## Metabolites identified in Komagataella phaffii yeast cells by HILIC LC-MS/MS

Komagataella phaffii, formerly known as Pichia pastoris, is a methylotrophic yeast widely used to produce recombinant proteins. Small polar metabolites were extracted from cultured cells and separated on an amide HILIC column, which retains charged and highly polar compounds such as amino acids, nucleotides and their derivatives. Compounds were named by matching their fragmentation spectra against reference libraries.

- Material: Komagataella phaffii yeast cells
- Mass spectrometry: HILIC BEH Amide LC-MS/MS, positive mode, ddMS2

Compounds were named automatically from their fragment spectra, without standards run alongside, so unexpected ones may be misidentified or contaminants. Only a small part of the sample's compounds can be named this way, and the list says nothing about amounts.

4-Guanidinobutanoic acid; AMP; Arginine; Aspartic acid; CDP-choline; Citrulline; Glu-Gly; Glutamic acid.
Glutamine; Glycerophosphocholine; Histidinol; Methionine; N-Acetylglutamic acid; Pantothenic acid; Phenylalanine; Proline.
S-Adenosylhomocysteine; Spermidine.

Most of the identifications belong to central nitrogen metabolism. They include glutamate, glutamine and aspartate, along with arginine-pathway intermediates such as N-acetylglutamate and citrulline, and the histidine-biosynthesis intermediate histidinol. S-adenosylhomocysteine, methionine and spermidine point to active methyl-group and polyamine metabolism, while glycerophosphocholine and CDP-choline are intermediates of phosphatidylcholine turnover and synthesis.